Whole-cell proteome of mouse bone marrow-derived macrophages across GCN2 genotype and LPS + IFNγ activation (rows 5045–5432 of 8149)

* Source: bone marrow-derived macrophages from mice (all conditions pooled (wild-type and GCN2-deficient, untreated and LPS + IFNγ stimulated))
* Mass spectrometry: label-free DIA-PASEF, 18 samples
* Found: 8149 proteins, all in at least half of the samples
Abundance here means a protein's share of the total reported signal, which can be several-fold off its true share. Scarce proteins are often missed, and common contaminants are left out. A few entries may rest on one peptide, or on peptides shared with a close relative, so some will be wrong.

* Wtap	15 ppm
* Bcs1l	15 ppm
* Polr3c	15 ppm
* Vezf1	15 ppm
* Spryd4	15 ppm
* Sap130	15 ppm
* Heatr6	15 ppm
* Sugp1	15 ppm
* Dusp11	14 ppm
* Lyar	14 ppm
* Slc67a1	14 ppm
* Mthfs	14 ppm
* Mrpl3	14 ppm
* Srgn	14 ppm, found in 14 of 18
* Mex3c/Mex3d/Mex3b	14 ppm
* Mvk	14 ppm
* Gnpat	14 ppm
* Med20	14 ppm
* Dhrs11	14 ppm
* Egln1	14 ppm
* Ms4a6c	14 ppm, found in 15 of 18
* Gadd45gip1	14 ppm
* Mrps16	14 ppm
* Pdcd2	14 ppm
* Mtmr3	14 ppm
* Ttpal	14 ppm
* Slc25a46	14 ppm
* Smyd3	14 ppm
* Pex1	14 ppm
* Slc15a3	14 ppm
* Evi2a	14 ppm
* Naa16	14 ppm
* Gtf3c1	14 ppm
* Tmem65	14 ppm
* Wdr55	14 ppm
* Seh1l	14 ppm
* Cmc2	14 ppm
* Wwp1	14 ppm
* Mfsd1	14 ppm
* Fbxw11	14 ppm
* Pan3	14 ppm
* Mrpl55	14 ppm
* Ifi44	14 ppm
* Kifap3	14 ppm
* Zfyve1	14 ppm
* Rnf149	14 ppm
* Gmeb1	14 ppm
* Bst1	14 ppm
* Polr1b	14 ppm
* Marchf5	14 ppm
* Lage3	14 ppm
* Szrd1	14 ppm
* Nuak2	14 ppm, found in 17 of 18
* Atxn7l3b	14 ppm
* Rictor	14 ppm
* Armc6	14 ppm
* Mtmr1	14 ppm
* Nudt14	14 ppm
* Lrrcc1	14 ppm
* Hddc2	14 ppm
* Madd	14 ppm
* Nupl2	14 ppm
* Dnajc1	14 ppm
* Ei24	14 ppm
* Arhgap5	14 ppm
* Serhl	14 ppm
* Nfam1	14 ppm
* Znf263	14 ppm
* Man1b1	14 ppm
* Utp20	14 ppm
* Thtpa	14 ppm
* Khdc4	14 ppm
* Pias4	14 ppm
* Hnrnph3	14 ppm
* Pcnt	14 ppm
* Trmt1	14 ppm
* Slc25a51	14 ppm
* Nudt19	14 ppm
* Cln6	14 ppm
* Acsf3	14 ppm
* Brd3	14 ppm
* Ifrd2	14 ppm
* Brd8	14 ppm
* Pdzd8	14 ppm
* Trappc2	14 ppm
* Adat1	14 ppm
* Rnf123	14 ppm
* Rft1	14 ppm
* Micos10	14 ppm
* Oas2	14 ppm
* Tasor	14 ppm
* Ctcf	14 ppm
* Arhgap12	14 ppm
* Slc8a1	14 ppm
* Mrps2	14 ppm
* Phf23	14 ppm
* Mrps14	14 ppm
* Phrf1	14 ppm
* Slc38a9	14 ppm
* Ndufa3	14 ppm
* Mrps17	14 ppm
* Selenof	14 ppm
* Slc4a7	14 ppm
* Tfeb	14 ppm
* Abl2	14 ppm
* Nmnat3	14 ppm
* Gins1	14 ppm
* Ogfod3	14 ppm
* Agpat3	14 ppm
* Zbtb7a	14 ppm
* Agpat1	14 ppm
* Osbpl3	14 ppm
* Ccdc97	14 ppm
* Dclre1c	14 ppm, found in 17 of 18
* Tmco6	14 ppm
* Lrrc8d	14 ppm
* Pcm1	14 ppm
* Elp4	14 ppm
* Gcfc2	14 ppm
* Dguok	14 ppm
* Aptx	14 ppm
* Strada	14 ppm
* Abhd17b	14 ppm
* Sirt4	14 ppm
* P3h1	14 ppm
* Tex2	14 ppm
* Cbll1	14 ppm
* Taco1	14 ppm
* Ldlr	14 ppm
* Ldlrap1	14 ppm
* Slc30a6	14 ppm
* Adck1	14 ppm
* Ubl7	14 ppm
* Hdac5	14 ppm
* Ergic2	14 ppm
* Igfbp6	14 ppm
* Nt5dc3	14 ppm
* Sun1	14 ppm
* Sirt7	14 ppm
* Dhx35	14 ppm
* Tpx2	14 ppm
* Bsdc1	14 ppm
* Rab34	14 ppm
* Cdk19	14 ppm
* Tmed8	14 ppm
* Rpp40	14 ppm
* Tent4b	14 ppm
* Prpf18	14 ppm
* Wdr4	14 ppm
* Rsbn1	14 ppm
* Trem2	14 ppm
* Micall2	13 ppm
* Polr2l	13 ppm
* Llgl1	13 ppm
* Sh3bgrl2	13 ppm
* Fbxw17	13 ppm
* Azi2	13 ppm
* Rbm42	13 ppm
* Tjap1	13 ppm
* Mfap1a/Mfap1b	13 ppm
* Prpf39	13 ppm
* Dgkh	13 ppm
* Chuk	13 ppm
* Igfbp2	13 ppm
* Ap4m1	13 ppm
* Tprg1l	13 ppm
* Ttc13	13 ppm
* Hmgn5	13 ppm
* Noc4l	13 ppm
* Tbc1d2b	13 ppm
* Cd200r4	13 ppm
* Tada1	13 ppm
* Alg11	13 ppm
* Fam76b	13 ppm
* Tmem168	13 ppm
* Caap1	13 ppm
* Tanc2	13 ppm
* Orc3	13 ppm
* Dym	13 ppm
* Tle4	13 ppm
* Nfatc2	13 ppm
* Lmf1	13 ppm
* Ano10	13 ppm
* Taok1	13 ppm
* Tmem154	13 ppm
* Rchy1	13 ppm
* Ipo13	13 ppm
* Zfand6	13 ppm
* Mafg	13 ppm
* Cntn1	13 ppm
* Pank4	13 ppm
* Slc43a2	13 ppm
* Tmem263	13 ppm
* Fbxl20	13 ppm
* Pptc7	13 ppm
* Ggcx	13 ppm
* Nol11	13 ppm
* Txndc15	13 ppm
* Prkag1	13 ppm
* Psmg4	13 ppm
* Slfn1	13 ppm, found in 15 of 18
* Slc35c1	13 ppm
* Mrps18b	13 ppm
* Yy1	13 ppm
* Hsd17b7	13 ppm
* Txnl4a	13 ppm
* Hspa1b	13 ppm
* Ercc1	13 ppm
* Ap5s1	13 ppm
* Fnip1	13 ppm
* Ilkap	13 ppm
* Ophn1	13 ppm
* Mkln1	13 ppm
* Znf830	13 ppm
* Iqsec2	13 ppm
* Q80WR5, UPF0688 protein C1orf174 homolog	13 ppm
* Asah2	13 ppm
* Smarcd1	13 ppm
* Med14	13 ppm
* Cnnm2	13 ppm
* Spns1	13 ppm
* Arhgap31	13 ppm
* Galnt12	13 ppm
* Camkk2	13 ppm
* Stard7	13 ppm
* Zcchc4	13 ppm
* Mbnl2	13 ppm
* Ube2s	13 ppm
* Mafk	13 ppm
* Clptm1l	13 ppm
* Irf1	13 ppm
* Msmo1	13 ppm
* Dda1	13 ppm
* Clp1	13 ppm
* Q3U6N9, UPF0488 protein C8orf33 homolog	13 ppm
* Elovl1	13 ppm
* Nectin4	13 ppm
* Resf1	13 ppm
* Sde2	13 ppm
* Tmem230	13 ppm
* Mrps18c	13 ppm
* Cpeb4	13 ppm
* Rsbn1l	13 ppm
* Ankmy2	13 ppm
* Rac3	13 ppm
* Dtd2	13 ppm
* Ep300	13 ppm
* Toe1	13 ppm
* Kif14	13 ppm
* Trim26	13 ppm
* Acp5	13 ppm
* Lpin2	13 ppm
* Lyst	13 ppm
* Kdm5c	13 ppm
* Nhsl3	13 ppm
* Abcg2	13 ppm
* Dnajb14	13 ppm
* Dph5	13 ppm
* Chlsn	13 ppm
* Masp1	13 ppm
* Cetn2	13 ppm
* Prkar2b	13 ppm
* Q9D7E4, UPF0449 protein C19orf25 homolog	13 ppm
* Mettl26	13 ppm
* Pigu	13 ppm
* Cpeb2	13 ppm
* Slc25a45	13 ppm
* Cox15	13 ppm
* Armt1	13 ppm
* Med10	13 ppm
* Akap9	13 ppm
* Foxk2	13 ppm
* Mrpl19	13 ppm
* Rtn4ip1	13 ppm
* Eif1ad	13 ppm
* Rnf14	13 ppm
* Abcc5	13 ppm
* Hypk	13 ppm
* Synj2	13 ppm
* Ptpn18	13 ppm
* Eri3	13 ppm
* Dnttip1	13 ppm
* Aven	13 ppm
* Lpgat1	13 ppm
* Ppp1r37	13 ppm
* Vcan	13 ppm
* Ncoa6	13 ppm
* Polr2d	13 ppm
* Zfyve21	13 ppm
* Cog8	13 ppm
* Ubp1	13 ppm
* Clpb	13 ppm
* Atg2a	13 ppm
* Gstz1	13 ppm
* Cdk14	13 ppm
* Gstt2	13 ppm
* Polr3a	13 ppm
* Ncaph2	13 ppm
* Otud7b	13 ppm
* Kptn	13 ppm
* Frmd4a	13 ppm
* Cacna2d1	13 ppm
* Mcm3ap	12 ppm
* Cep135	12 ppm
* Csf2rb	12 ppm
* Ilrun	12 ppm
* Fcsk	12 ppm
* Chmp2b	12 ppm
* Kdm4b	12 ppm
* Kat7	12 ppm
* Rnf128	12 ppm
* Fmn1	12 ppm
* Mfsd8	12 ppm, found in 17 of 18
* Taf4	12 ppm
* Stard3	12 ppm
* Il10ra	12 ppm, found in 14 of 18
* Chid1	12 ppm
* Mrps21	12 ppm
* Pilrb2	12 ppm
* Kdsr	12 ppm
* Pakap	12 ppm
* Birc3	12 ppm
* Etnk1	12 ppm
* Mef2d	12 ppm
* Rbks	12 ppm
* Cd34	12 ppm
* Tpcn2	12 ppm
* Acbd6	12 ppm
* Kct2	12 ppm
* Ndc1	12 ppm
* Dnajc6	12 ppm, found in 17 of 18
* Pno1	12 ppm
* Ercc4	12 ppm
* Trappc10	12 ppm
* Rad54l2	12 ppm
* Bpnt2	12 ppm
* Mrpl10	12 ppm
* Phf20l1	12 ppm
* Maip1	12 ppm
* Nudt7	12 ppm
* Lect2	12 ppm, found in 16 of 18
* Rars2	12 ppm
* Nubpl	12 ppm
* Dnajc16	12 ppm
* Mea1	12 ppm
* Ubtd2/Ubtd1	12 ppm
* Dcaf5	12 ppm
* Wdr74	12 ppm
* Nabp1/Nabp2	12 ppm, found in 13 of 18
* Mau2	12 ppm
* Scarf1	12 ppm
* Nadk2	12 ppm
* Naa80	12 ppm
* Arnt	12 ppm
* Ubac1	12 ppm
* Eepd1	12 ppm
* Cttn	12 ppm
* Nbdy	12 ppm
* Rprd2	12 ppm
* Fam168a	12 ppm
* Snx29	12 ppm
* Marf1	12 ppm
* Kctd10	12 ppm
* Coq5	12 ppm
* Omd	12 ppm
* Scamp5	12 ppm
* Myoc	12 ppm
* Rapgef1	12 ppm
* Mlycd	12 ppm
* Nol10	12 ppm
* Crybg3	12 ppm
* Dyrk1a	12 ppm
* Cd1d1	12 ppm
* Suox	12 ppm
* Cdkn1a	12 ppm
* Prcc	12 ppm
* Laptm5	12 ppm
* Mnat1	12 ppm
* Il12b	12 ppm, found in 15 of 18
* Fam32a	12 ppm
* Gna12	12 ppm
* Rpia	12 ppm
* Mink1	12 ppm
* Atrn	12 ppm
* Zyg11b	12 ppm
* Faap100	12 ppm, found in 14 of 18
* Malsu1	12 ppm
* Pusl1	12 ppm